# GLYMA_12G224800 Proton pump-interactor 1, Glycine max

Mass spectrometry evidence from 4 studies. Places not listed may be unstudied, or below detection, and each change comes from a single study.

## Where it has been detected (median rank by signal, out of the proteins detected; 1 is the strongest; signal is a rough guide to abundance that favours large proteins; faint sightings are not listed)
- radicle; no. 500 of 3100 (1 study)
- tofu; no. 650 of 1300 (1 study)
- root; no. 2300 of 5500 (1 study)
- alternative protein food; no. 2700 of 4300 (1 study)